Title: Ixodes ricinus midgut six days after detachment compared with unfed ticks

Once engorged female hard ticks detach, they digest the blood meal slowly within midgut digestive cells while the ovary matures. Midguts of adult Ixodes ricinus were dissected from unfed ticks and from fed ticks six days after detachment from guinea pigs, washed, and their proteins compared.

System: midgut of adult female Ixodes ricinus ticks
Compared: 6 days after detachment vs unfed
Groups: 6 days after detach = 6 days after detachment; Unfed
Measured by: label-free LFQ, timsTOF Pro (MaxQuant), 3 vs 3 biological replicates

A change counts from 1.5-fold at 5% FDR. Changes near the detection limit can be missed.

Of 587 proteins compared, 223 were higher and 138 lower in “6 days after detach” than in “Unfed”.

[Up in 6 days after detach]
gene_or_accession	protein_name	fold_change	same_direction_in
V5H5D1	Putative secreted protein	310-fold	3/3
A0A0K8RAF0	Putative er protein with keel retention signal	25-fold	3/3
A0A0K8RNH6	60S ribosomal protein L29	21-fold	3/3
A0A0K8RJV4	Protein disulfide-isomerase	13-fold	3/3
A0A131XX88	putative ribosomal protein l19, partial	12-fold	3/3
A0A0K8R9X6	putative degradation arginine-rich protein for mis-folding - signalP detected	12-fold	3/3
A0A0K8R5J6	Putative dna-bridging protein baf	11-fold	3/3
V5IC75	Putative reticulocalbin calumenin dna supercoiling factor	11-fold	3/3
V5HHG8	40S ribosomal protein S30	11-fold	3/3
A0A2L1FDS6	Calreticulin	9.4-fold	3/3
A0A6B0VEP9	Putative saposin	8.3-fold	3/3
A0A0K8RHD9	Putative pgfg repeat protein	8.1-fold	3/3
V5HFF9	Putative heat shock protein	7.8-fold	3/3
V5HJI0	Putative myosin regulatory light chain ef-hand protein superfamily	7.5-fold	3/3
V5HQC5	Putative vigilin	7.4-fold	3/3
V5GYW2	Putative 60s ribosomal protein	7.3-fold	3/3
A0A131Y7V1	Putative ribosomal protein l22	7.3-fold	3/3
A0A131XX37	Putative peritrophic membrane chitin binding protein	6.8-fold	3/3
A0A090XC04	Coiled-coil tumor protein d52	6.5-fold	3/3
A0A090XDF4	Putative glycine-rich secreted protein 95	6.3-fold	3/3
A0A0K8RBC3	60S ribosomal protein L40	5.5-fold	3/3
V5HUB8	putative 40s ribosomal protein s28	5.4-fold	3/3
V5HC09	Protein CDV3 homolog	5.4-fold	3/3
A0A6B0V7P1	Putative tumor protein d52 family	5-fold	3/3
A0A0K8R8C3	Putative 60s ribosomal protein l23	4.9-fold	3/3
V5HWR0	Putative adp-ribosylation factor gtpase-activating protein 3	4.9-fold	3/3
V5IJL8	Putative secreted protein	4.8-fold	3/3
A0A131Y200	putative 40s ribosomal protein s18	4.7-fold	3/3
A0A0K8RE06	60S acidic ribosomal protein P2	4.6-fold	3/3
A0A131Y681	Putative casein kinase substrate phosphoprotein pp28	4.5-fold	3/3
A0A131YA81	Protein FAM136A	4.5-fold	3/3
Irseq_1027470	putative selenoprotein m	4-fold	3/3
V5HF90	putative alternative splicing factor, partial	3.9-fold	3/3
A0A131XWC4	putative vesicle coat protein clathrin light chain	3.9-fold	3/3
A0A0K8RIT3	ATP synthase F1 subunit epsilon	3.8-fold	3/3
A0A0K8RGE6	Putative conserved secreted protein	3.7-fold	3/3
A0A0K8RHM7	60S ribosomal protein L23	3.6-fold	3/3
V5HBZ0	putative rna polymerase ii proteinral transcription factor btf3	3.6-fold	3/3
A0A0K8R3E7	Putative myosin essential light chain ef-hand protein superfamily	3.5-fold	3/3
A0A0K8RFJ9	40S ribosomal protein S6	3.5-fold	3/3
A0A131Y9S6	putative programmed cell death protein	3.4-fold	3/3
A0A131XUG2	putative heat shock protein	3.4-fold	3/3
Irseq_1021504	putative ribosomal protein l8	3.4-fold	3/3
A0A131Y769	putative 60s acidic ribosomal protein p1, partial	3.4-fold	3/3
A0A131XW16	putative golgin subfamily protein	3.3-fold	3/3
A0A0K8RIU3	putative heat shock 70 kda protein 5	3.2-fold	3/3
A0A0K8RKW5	60S ribosomal protein L13	3.1-fold	3/3
A0A131Y2E8	putative leucine-rich repeat-containing protein 59 - probable fragment	3.1-fold	3/3
A0A0K8RBF5	Prefoldin subunit 4	3.1-fold	3/3
A0A131XZU4	putative rna-binding protein musashi	3-fold	3/3
Irseq_1221860	putative paramyosin - 14 OH-glycosylation sites - 14 NetOglyc sites	3-fold	3/3
A0A0K8RIY6	Putative ciboulot	3-fold	3/3
A0A6B0UP22	putative mitochondrial f1f0-atp synthase subunit cf6 coupling factor 6	3-fold	3/3
A0A131Y517	putative ribosome-binding protein 1	2.9-fold	3/3
A0A131YBS6	putative myosin alkali light chain protein	2.9-fold	3/3
A0A6B0V850	Uncharacterized protein	2.8-fold	3/3
A0A0K8RLR3	putative leucine rich repeat in flii, partial	2.8-fold	3/3
V5I4I8	Putative ubiquilin-4 danio rerio ataxin-1 ubiquitin-like protein	2.8-fold	3/3
A0A0K8R9F2	Translationally-controlled tumor protein homolog	2.8-fold	3/3
A0A0K8RKK9	Putative glutaredoxin	2.7-fold	3/3
A0A0K8RNV1	Putative til domain protein	2.7-fold	3/3
A0A0K8R8U3	DUF3456 domain-containing protein	2.7-fold	3/3
V5HHC0	Putative secreted protein	2.7-fold	3/3
A0A6B0V6K2	Putative tropomyosin	2.7-fold	3/3
A0A0K8R7L2	putative copper chaperone atox1 copper chaperone atox1 ixodes ricinus	2.7-fold	3/3
V5HM32	Putative secreted protein	2.7-fold	3/3
A0A131Y9N9	putative secreted protein precursor	2.6-fold	3/3
V5HYT0	Putative upheld	2.6-fold	3/3
A0A0K8REQ9	Putative calmodulin	2.6-fold	3/3
A0A0K8R3S4	Protein disulfide-isomerase	2.6-fold	3/3
A0A131Y0W7	putative glycine cleavage system h protein lipoate-binding	2.6-fold	3/3
A0A0K8RHY9	40S ribosomal protein S12	2.6-fold	3/3
V5I2G0	putative cytochrome c oxidase subunit vib isoform 1	2.6-fold	3/3
A0A0K8RM77	AMP deaminase	2.5-fold	3/3
V5HKX7	Putative death-associated protein 1	2.5-fold	3/3
A0A0K8RMU8	Putative secreted salivary gland peptide	2.5-fold	3/3
A0A0K8RNR6	40S ribosomal protein S15	2.4-fold	3/3
A0A0K8RM72	putative ferredoxin - probable fragment	2.4-fold	3/3
V5IFD2	Putative vasa intronic protein	2.4-fold	3/3
V5HMV9	10 kDa heat shock protein, mitochondrial	2.4-fold	3/3
A0A0K8RIL4	Putative huntingtin-interacting protein	2.4-fold	3/3
A0A131XUA2	putative serine/arginine-rich splicing factor 4	2.4-fold	3/3
A0A0K8R8D1	Eukaryotic translation initiation factor 3 subunit J	2.4-fold	3/3
V5IIU1	Putative coiled-coil domain-containing protein 6	2.3-fold	3/3
A0A0K8R7Q8	Uncharacterized protein	2.3-fold	3/3
A0A0K8R6V0	Putative nucleic acid-binding protein	2.3-fold	3/3
rpl4	Putative ribosomal protein	2.3-fold	3/3
A0A131Y665	putative molecular chaperone prefoldin subunit 2	2.3-fold	3/3
A0A0K8R3L7	Nucleoside diphosphate kinase	2.3-fold	3/3
A0A131XWC5	putative eukaryotic translation initiation factor 4 gamma, partial	2.3-fold	3/3
A0A090XAT2	Putative farnesoic acid o-methyltransferase	2.3-fold	3/3
A0A0K8RAB2	Putative ribosomal protein s19	2.2-fold	3/3
Irseq_757946	putative tropomyosin isoform x11	2.2-fold	3/3
V5HPD7	Putative aaa+-type atpase	2.2-fold	2/2
V5I1U7	Putative tropomyosin	2.2-fold	3/3
A0A0K8R9L7	putative sorting nexin	2.2-fold	3/3
A0A6B0V1A8	Uncharacterized protein	2.2-fold	3/3
A0A6B0VB44	Putative rna-binding protein	2.2-fold	3/3
V5II49	Putative cytochrome c oxidase subunit vib isoform 1	2.2-fold	3/3
V5IES6	Putative peritrophic membrane chitin binding protein	2.1-fold	3/3
A0A0K8R390	Putative amino acid transporter	2.1-fold	3/3
A0A0K8RHK5	putative calmodulin	2.1-fold	3/3
A0A0K8RJF7	EF-hand domain-containing protein	2.1-fold	3/3
A0A131XNV2	putative cytosol aminopeptidase, partial	2.1-fold	3/3
Irseq_874233	putative glycine-rich rna-binding protein 1 - probable fragment	2-fold	3/3
A0A0K8RAS6	putative 28s ribosomal protein s36 mitochondrial - 12 OH-glycosylation sites - 12 NetOglyc sites	2-fold	3/3
Irseq_1023262	putative cyclophilin a	2-fold	3/3
V5HQ82	Putative tho complex subunit 4	2-fold	3/3
A0A0K8R8C9	Cytochrome b-c1 complex subunit 6	2-fold	3/3
A0A0K8RI59	putative translation initiation factor 5a	1.9-fold	3/3
A0A0K8RLA4	Putative translation initiation inhibitor	1.9-fold	3/3
A0A0K8R6Y7	Putative mitochondrial import inner membrane translocase subunit	1.9-fold	3/3
A0A131XTP4	putative nucleolar and coiled-body phosphoprotein 1 - 30 OH-glycosylation sites - 30 NetOglyc sites	1.9-fold	3/3
V5H1Y6	putative thioredoxin/protein disulfide isomerase - signalP detected	1.8-fold	3/3
A0A131Y5I8	putative the pb1 domain found in tfg protein, partial	1.8-fold	3/3
A0A131Y064	putative adenylate kinase	1.8-fold	3/3
A0A0K8RNP8	putative splicing factor sc35	1.8-fold	3/3
A0A131Y1K7	putative ubiquinone oxidoreductase ndufa7/b14.5a subunit	1.7-fold	3/3
A0A090X8D5	Putative ribosomal protein l26	1.7-fold	3/3
A0A0K8RGG2	Heat shock protein 83	1.7-fold	3/3
A0A0K8R9L3	putative 60s ribosomal protein l24	1.7-fold	3/3
A0A0K8RIT7	Putative regulatory subunit of protein phosphatase 1 ppz1p and subunit of ppcdc	1.7-fold	3/3
A0A0K8R380	Putative head-elevated expression protein	1.7-fold	3/3
A0A0K8RMB6	Putative prefoldin subunit 1	1.6-fold	3/3
A0A131Y753	putative ribosomal protein l31	1.6-fold	3/3
V5HY24	putative eukaryotic translation initiation factor 4h	1.6-fold	3/3
A0A0K8R849	putative mitochondrial import inner membrane transloc	1.6-fold	3/3
A0A131XUJ4	Putative elongation factor 1-beta	1.6-fold	3/3
V5HS41	putative tropomyosin	1.6-fold	3/3
V5H3K2	putative alkaline phosphatase tissue-nonspecific isozyme - signalP detected	1.6-fold	3/3
V5H035	Putative cellular response to hypoxia	1.6-fold	3/3
A0A090XCK1	putative drebrin	1.5-fold	3/3
A0A0K8R705	Putative elongation factor 1 beta/delta chain	1.5-fold	3/3
V5HU04	Putative safb-like transcription modulator	1.5-fold	3/3
seqSigP-1028548	putative cell adhesion molecule - signalP detected	1.5-fold	3/3

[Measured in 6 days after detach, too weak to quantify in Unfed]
id	description	replicates_detected
A0A090XAL2	Putative microplusin preprotein	3/3
A0A0K8RGC6	Peptidylprolyl isomerase	3/3
A0A131Y8I5	putative ml domain protein, partial	3/3
A0A0K8RNX9	Putative ml domain protein	3/3
A0A131Y5D8	putative serine protease inhibitor	3/3
V5IF01	Putative secreted protein	3/3
A0A131Y6K8	putative secreted cysteine rich protein, partial	3/3
A0A147BKD0	Putative vitellogenin 2	3/3
A0A147BG64	Conserved secreted protein precursor	3/3
A0A0K8RIE5	Putative til domain protein	3/3
A0A6B0V2R9	Putative kunitz	3/3
A0A147BGH0	putative superoxide dismutase cu-zn - signalP detected	3/3
V5HC41	Putative secreted protein	3/3
V5GGW5	Putative antimicrobial peptide microplusin	3/3
A0A147BRC8	Prokineticin domain-containing protein	3/3
A0A6B0UYS0	putative multiple coagulation factor deficiency 2-like protein - signalP detected	3/3
A0A131YB80	putative ml domain-containing protein, partial	3/3
A0A0K8RN57	Putative til domain protein	3/3
A0A131Y8W8	putative ml domain-containing protein, partial	3/3
A0A0K8RF03	Putative juvenile hormone acid methyltransferase	3/3
A0A0K8RCL3	60S ribosomal protein L36	3/3
seqSigP-949932	putative mucin - signalP detected	3/3
A0A147BGZ2	Putative deoxyribonuclease ii	3/3
A0A131XZF7	putative fkbp-type peptidyl-prolyl cis-trans isomerase	3/3
A0A0K8RCL8	Ribosomal protein L37	3/3
A0A0K8RJ91	Protein disulfide-isomerase	3/3
A0A0K8R9S5	Putative dna-binding protein of the nucleobindin family	3/3
V5H9H0	putative asparaginase	3/3
V5GJA3	Putative peritrophic membrane chitin binding protein	3/3
Irseq_1010730	putative mucin	3/3
A0A131Y9U7	putative secreted salivary peptide	3/3
A0A131Y6Y7	putative serine proteinase inhibitor precursor, partial	3/3
seqSigP-1033419	putative serine proteinase inhibitor precursor - signalP detected	3/3
A0A131Y676	Putative salivary selenoprotein	3/3
V5HBP7	Putative conserved secreted protein	3/3
V5IF86	Putative conserved secreted protein	3/3
A0A131YB55	putative secreted protein	3/3
A0A131Y223	Putative ubiquitin-associated protein	3/3
A0A131XMQ1	putative tick til 9, partial	3/3
B0LUH3	Thioredoxin peroxidase	3/3
Irseq_528158	putative prefoldin subunit 6 - 2 predicted membrane helices	3/3
V5IBY0	Putative conserved secreted protein	3/3
A0A147BXB7	Putative cell adhesion molecule	3/3
A0A131Y8D5	Putative nucleolar protein-like/ebna1-binding protein	3/3
A0A147BFC3	Putative muscle m-line assembly protein unc-89	3/3
B9UNL7	Ferritin	3/3
A0A131YAD2	putative transcriptional coactivator p15	3/3
V5HD40	Putative corepressor	3/3
V5IHR4	Putative src substrate cortactin	3/3
V5GLI4	Protein phosphatase 2c	3/3
V5I512	Coiled-coil domain-containing protein 72 homolog	3/3
V5HE67	3-oxoacyl-[acyl-carrier-protein] reductase	3/3
A0A0K8RE68	Putative acyl-coa-binding protein	3/3
V5H3E8	Putative granulin	3/3
A0A0K8R6S9	putative ddrgk domain-containing protein 1 - signalP detected	3/3
V5HIV1	Putative reticulocalbin calumenin dna supercoiling factor	3/3
V5HLK0	Putative ran-binding protein ranbp1	3/3
A0A090XCG9	protein folding - signalP detected	3/3
A0A0K8RBX2	Putative ca2+/calmodulin-dependent protein	3/3
A0A131XSL7	putative peritrophic membrane chitin binding protein, partial	3/3
A0A0K8RBN2	Protein dpy-30 homolog	3/3
A0A131Y659	putative ribosomal protein l35, partial	3/3
A0A147BFF6	Putative secreted protein	3/3
V5HDC5	putative snare region anchored in the vesicle membrane c-terminus	3/3
A0A131Y5Q2	putative ubiquitin--protein ligase	3/3
A4GTA5	putative cathepsin d	3/3
V5HTD4	putative heat shock protein	3/3
A0A131Y8E8	Putative signal recognition particle subunit srp19	3/3
V5HG21	Putative 60s ribosomal protein	3/3
A0A0K8R9G6	Putative myosin regulatory light chain ef-hand protein superfamily	3/3
V5HHE6	Partner of Y14 and mago	3/3
V5GVY1	putative ribosome bioproteinis regulatory protein	3/3
A0A131Y002	Ribosomal RNA-processing protein 14/surfeit locus protein 6 C-terminal domain-containing protein	3/3
A0A0K8R8T4	putative vacuolar assembly/sorting protein did4	3/3
A0A131XS87	putative golgin subfamily protein a member 5	3/3
V5H4G4	putative pre-mrna 3-end-processing factor fip1 rhipicephalus zambeziensis	3/3
V5IDG5	Putative chymotrypsin inhibitor	3/3
V5HFF3	Putative apoptotic chromatin condensation inducer in the nucleus	3/3
V5IGF1	Putative pseudouridine-5-phosphate glycosidase	3/3
A0A131XXD7	putative equilibrative nucleoside transporter protein	3/3
V5HYK7	Egal-1 winged helix domain-containing protein	3/3
A0A131Y432	putative actin-2, partial	3/3
A0A131XST5	putative vacuolar protein-sorting protein	3/3
A0A131Y222	putative copii vesicle coating, partial	3/3
V5H783	Protein-ribulosamine 3-kinase	3/3
A0A6B0VHR5	putative nuclear protein zap	3/3
V5I316	putative synapse-associated protein 1 - 14 OH-glycosylation sites - 14 NetOglyc sites	3/3
V5HJY1	Putative troponin t skeletal muscle	3/3

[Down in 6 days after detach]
id	protein_name	fold_change	same_direction_in
A0A147BVM6	putative sodium/potassium-transporting atpase subunit alpha, partial	55-fold	3/3
V5H3J1	Putative secreted protein	30-fold	2/2
Irseq_748685	putative transketolase	20-fold	3/3
seqSigP-679460	putative protein - signalP detected	15-fold	2/2
A0A131XZA4	putative talin, partial	15-fold	3/3
A0A0K8R8N9	Heat shock protein 83	13-fold	3/3
A0A131XX60	putative microtubule-actin cross-linking factor 1 isoform x9, partial	13-fold	3/3
A0A147BI21	putative cysteine proteinase - signalP detected	11-fold	3/3
V5GZ45	Putative heparan sulfate proteoglycan 2	11-fold	3/3
V5ICX2	Putative nidogen	10-fold	3/3
A0A0K8RCB1	2-phospho-D-glycerate hydro-lyase	9-fold	3/3
V5ID45	Putative conserved secreted protein	7.7-fold	3/3
A0A131Y081	putative chaperonin complex component tcp-1 theta subunit cct8	7.4-fold	3/3
A0A131Y2I7	putative phosphoribosylformylglycinamidine synthase	7.4-fold	3/3
V5HEB4	putative titin - 10 OH-glycosylation sites	6.9-fold	2/2
A0A131XZG4	putative rho guanine nucleotide exchange factor cdep	6.3-fold	3/3
A0A0K8RHR7	putative chaperonin complex component tcp-1 gamma subunit cct3	6.1-fold	3/3
A0A0K8RHF0	putative proteasome alpha type 5	6.1-fold	3/3
Irseq_1001926	Conserved secreted protein precursor	6-fold	3/3
A0A131Y0I2	putative nuclear envelope protein lamin	5.9-fold	3/3
A0A0K8RLA6	putative actin depolymerizing factor	5.8-fold	3/3
A0A0K8R783	Electron transfer flavoprotein subunit beta	5.8-fold	3/3
V5HKG8	Putative cysteine s-methyltransferase	5.7-fold	3/3
A0A131Y447	putative profilin binds actin monomers	5.3-fold	3/3
V5HZA2	Putative splicing factor proline-and glutamine-rich	5.1-fold	2/2
V5IFH4	Putative heat shock protein 105 kDa	5-fold	3/3
A0A0K8RKN6	Putative hydroxyacylglutathione hydrolase	4.9-fold	3/3
A0A0K8R4D7	putative ubiquinol cytochrome c reductase	4.9-fold	3/3
A0A6B0VFB5	Putative ca2+-binding actin-bundling protein	4.9-fold	3/3
A0A131XZW1	putative malate dehydrogenase	4.8-fold	3/3
A0A147BUC1	Ribose-5-phosphate isomerase	4.8-fold	3/3
A0A131XNF3	putative mitochondrial processing peptidase	4.6-fold	3/3
A0A131Y1X7	putative 5-phosphoribosylglycinamide formyltransferase	4.6-fold	3/3
A0A0K8RFN3	Prohibitin	4.5-fold	3/3
A0A131XXT4	putative enoyl-coa hydratase	4.3-fold	3/3
V5HPS8	Putative actin-binding lim zn-finger protein limatin involved in axon guidance	4.2-fold	3/3
A0A0K8RCM1	putative sorting nexin snx6/tfaf2	4.2-fold	3/3
V5H1R2	putative aminomethyl transferase	4.1-fold	3/3
A0A6B0VAR3	putative rab protein geranylgeranyltransferase component a	4-fold	2/2
V5GYK8	Spectrin beta chain	4-fold	3/3
A0A131XP47	putative catalase pediculus us corporis catalase	3.9-fold	3/3
A0A131XWH3	putative beta tubulin	3.9-fold	3/3
A0A131XZW7	putative glycine/serine hydroxymethyltransferase, partial	3.8-fold	3/3
V5HYY4	Adenylosuccinate lyase	3.8-fold	2/2
A0A0K8RFW1	putative electron transfer flavoprotein	3.8-fold	3/3
A0A0K8RBW6	Putative ubiquitin-conjugating enzyme e2	3.8-fold	2/2
A0A131Y9A9	putative mitochondrial f1f0-atp synthase	3.8-fold	2/2
A0A131Y2B4	putative prohibitin	3.8-fold	3/3
A0A0K8RL46	putative glutathione s-transferase	3.7-fold	2/2
A0A131YCC3	putative signal transduction protein p25, partial	3.7-fold	2/2
A0A0K8REU8	putative cytochrome c oxidase subunit vic	3.7-fold	3/3
A0A131Y077	putative alcohol dehydrogenase class iii	3.7-fold	2/2
A0A131Y0A6	putative nadh-ubiquinone oxidoreductase ndufs1/75 kda subunit	3.7-fold	3/3
A0A131XXE5	putative chaperonin complex component tcp-1 epsilon subunit cct5	3.6-fold	3/3
A0A090X8N8	Glutathione peroxidase	3.5-fold	2/2
V5HC54	Putative beta-spectrin	3.5-fold	3/3
Irseq_770115	putative na+/h+ exchange regulatory cofactor nhe-rf1 - 48 OH-glycosylation sites - 48 NetOglyc sites	3.5-fold	3/3
A0A0K8R9H0	Complex I-B17	3.5-fold	3/3
GAPDH	Glyceraldehyde-3-phosphate dehydrogenase	3.5-fold	3/3
A0A131Y250	Triosephosphate isomerase	3.4-fold	2/2
TUBB	putative alpha tubulin	3.2-fold	3/3
V5H318	Putative translation elongation factor ef-1alpha	3.2-fold	3/3
A0A131Y1A9	putative sepiapterin reductase	3.2-fold	2/2
A0A131XVF9	AIR carboxylase	3.2-fold	3/3
A0A131XXI3	putative rna-binding protein fusilli - probable fragment	3.1-fold	2/2
v-ATPase	putative vacuolar h+-atpase v1 sector subunit b	3.1-fold	2/2
A0A131XXL5	putative atp synthase-like protein	3-fold	2/2
A0A131XY64	putative 26s protease regulatory subunit 6a-like protein, partial	3-fold	3/3
V5I497	ATP-citrate synthase	3-fold	2/2
V5HNL0	Conserved secreted protein precursor	3-fold	3/3
A0A131XXW9	putative protein	3-fold	3/3
A0A0K8R3P5	Phosphoenolpyruvate carboxykinase (GTP)	2.9-fold	3/3
A0A131Y580	putative dihydrolipoamide succinyltransferase 2-oxoglutarate dehydrogenase e2 subunit	2.9-fold	3/3
Fer	Ferritin	2.9-fold	3/3
A0A0K8RC31	Putative macrophage migration inhibitory factor	2.9-fold	3/3
A0A131XUE2	Putative splicing factor proline-and glutamine-rich	2.9-fold	2/2
V5H3Q0	Uncharacterized protein	2.9-fold	3/3
A0A0K8RNI3	putative mitochondrial volatge dependent anion-selective channel ixodes ricinus	2.9-fold	3/3
A0A131Y0A4	putative nadh-ubiquinone oxidoreductase ndufs3/30 kda subunit	2.8-fold	3/3
A0A090X7H4	putative ubiquitin-like modifier-activating enzyme 1	2.8-fold	3/3
A0A0K8RL54	putative fructose-biphosphate aldolase	2.7-fold	3/3
A0A147BI33	putative glutathione s-transferase ixodes ricinus	2.7-fold	3/3
A0A131Y0C2	putative chaperonin complex component tcp-1 eta subunit cct7	2.7-fold	3/3
A0A6B0VGE8	Putative actin-binding cytoskeleton protein filamin	2.7-fold	3/3
A0A131XYL3	putative chymotrypsin-c precursor, partial	2.6-fold	3/3
V5HNG2	Putative nebulin repeat protein	2.5-fold	3/3
A0A6B0VG42	Putative netrin axonal chemotropic factor	2.5-fold	3/3
A0A131XX10	putative pfkb family carbohydrate kinase	2.5-fold	3/3
A0A090X7R7	putative succinyl-coa synthetase alpha subunit	2.5-fold	3/3
A0A0K8RGA7	Putative dorsal switch protein 1	2.5-fold	3/3
V5HMU2	Putative 14-3-3 logues	2.5-fold	3/3
A0A131XU88	putative rab gtpase family 1 includes the protein ypt1	2.4-fold	3/3
V5GM35	Calsequestrin	2.4-fold	3/3
A0A0K8R6D3	Methenyltetrahydrofolate cyclohydrolase	2.3-fold	3/3
V5H559	putative secreted protein precursor, partial	2.3-fold	3/3
A0A131Y4M7	putative creatine kinase, partial	2.3-fold	3/3
A0A090XAP8	Putative leucine-rich acidic nuclear protein	2.2-fold	2/2
A0A0K8RBZ1	putative alpha tubulin	2.2-fold	3/3
A0A131Y1T9	putative fructose-16-bisphosphatase	2.2-fold	3/3
A0A0K8RKT7	Glutathione transferase	2.2-fold	3/3
A0A6B0VEI7	putative aconitate hydratase	2.1-fold	3/3
V5IFS7	Cytochrome b-c1 complex subunit Rieske, mitochondrial	2.1-fold	3/3
A0A0K8R9H1	putative heat shock cognate 70 isoform 1 ixodes ricinus	2.1-fold	3/3
A0A131Y3E8	putative chaperonin complex component tcp-1 beta subunit cct2	2.1-fold	3/3
V5I554	putative gmp synthase	2.1-fold	3/3
A0A131XY76	putative g-protein beta subunit	2-fold	2/2
V5HAY7	Putative serine protease-like protein	2-fold	3/3
A0A0K8REA0	Putative cathepsin l-like cysteine proteinase b	2-fold	3/3
A0A131Y8P5	Uncharacterized protein	2-fold	2/2
V5ICH4	putative succinate dehydrogenase	2-fold	3/3
A0A6B0VB81	Putative acetyl-coa acetyltransferase	1.9-fold	3/3
A0A131XZ18	putative f0f1-type atp synthase beta subunit, partial	1.9-fold	3/3
A0A131Y0D6	putative enoyl-coa hydratase, partial	1.9-fold	3/3
A0A131XQ53	putative conserved plasma membrane protein, partial	1.9-fold	2/2
act	Actin	1.9-fold	3/3
A0A0K8RHV4	Putative microplusin	1.9-fold	3/3
A0A131Y1M2	putative fkbp-type peptidyl-prolyl cis-trans isomerase	1.9-fold	3/3
A0A131XUB5	putative 60s ribosomal protein l9	1.9-fold	3/3
A0A0K8RHM9	putative glutathione s-transferase	1.8-fold	2/2
V5H2W8	Putative myosin class ii heavy chain	1.8-fold	3/3
A0A0K8R996	Putative heat shock-related protein	1.8-fold	3/3
V5I183	putative aconitase/aconitase aconitase superfamily	1.8-fold	3/3
A0A131Y0J3	putative aldehyde dehydrogenase, partial	1.7-fold	3/3
A0A0K8R5P4	Putative zinc-binding protein of the histidine triad hit family	1.7-fold	3/3
A0A0K8R485	putative f0f1 atp synthase	1.7-fold	3/3
V5IF11	Putative rna-binding protein musashi/mrna cleavage and polyadenylation factor i complex	1.7-fold	3/3
V5GZD5	Putative hu li tai shao	1.7-fold	3/3
A0A6B0VF91	Putative transcription factor nfat subunit nf90	1.7-fold	3/3
A0A0K8RCH0	Putative cytochrome c	1.7-fold	3/3
A0A090XC63	putative moesin/ezrin/radixin protein 1	1.7-fold	3/3
seqSigP-699861	putative nadp binding domain of methylene-tetrahydrofolate dehydrogenase/cyclohydrolase - probable fragment - signalP detected	1.7-fold	3/3
A0A0K8RAB8	Putative histone h1	1.6-fold	3/3
A0A0K8RLN8	putative superfamily ii dna and rna helicase dna replication	1.6-fold	3/3
A0A0K8RIJ1	Histone H2A	1.6-fold	3/3
V5H7N7	Putative ankyrin	1.6-fold	3/3
A0A0K8RH73	putative ribosomal protein l12	1.6-fold	3/3
A8D0K2	Cathepsin C	1.6-fold	3/3
V5IHW2	Peptidyl-prolyl cis-trans isomerase	1.5-fold	3/3

Many ribosomal proteins and endoplasmic reticulum folding factors rise, and protease inhibitors of the Kunitz and TIL-domain families, a microplusin and a vitellogenin are detected only after feeding. The sodium/potassium ATPase alpha subunit, transketolase and chaperonin-containing TCP-1 subunits are lower. Fewer proteins are quantified in these blood-filled midguts than in unfed ones.